# Rattus norvegicus Commd6 COMM domain-containing protein 6

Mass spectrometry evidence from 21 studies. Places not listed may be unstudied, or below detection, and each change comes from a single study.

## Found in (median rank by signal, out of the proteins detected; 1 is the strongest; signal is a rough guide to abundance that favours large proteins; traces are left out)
bone marrow mesenchymal stromal cells [rank 3100 of 7300 (1 study)]
heart left ventricle [rank 2100 of 3300 (1 study)]
PC12 cells [rank 2300 of 3900 (1 study)]
neurointermediate lobe of pituitary [rank 3400 of 7400 (2 studies, 2800 to 3900)]
liver [rank 3100 of 5900 (2 studies, 2200 to 4000)]
cardiomyocytes [rank 2900 of 4700 (2 studies, 2400 to 3400)]
lung [rank 3800 of 7600 (2 studies, 3400 to 4200)]
hippocampus [rank 3600 of 6400 (4 studies, 2600 to 5200)]
cerebellar white matter [rank 3300 of 4900 (1 study)]
cerebellum molecular layer [rank 3400 of 5100 (1 study)]
NR8383 cells [rank 3700 of 6000 (1 study)]
kidney tubules [rank 3800 of 5900 (1 study)]
glomerulus [rank 4000 of 6200 (1 study)]
kidney [rank 4400 of 7300 (3 studies, 3500 to 5000)]
INS-1E cells [rank 5800 of 10000 (1 study)]

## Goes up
3 days of differentiation vs undifferentiated myoblasts [membrane-enriched fraction of rat L6 myoblast cell line differentiated into myotubes]: 1.5× (n=3)
7-day myotubes vs undifferentiated myoblasts [membrane-enriched fraction of rat L6 myoblast cell line differentiated into myotubes]: 1.7× (n=3)

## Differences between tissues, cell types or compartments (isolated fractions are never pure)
cytoplasm vs total lysate [Rattus norvegicus INS-1E cells]: 4.9× lower (n=3)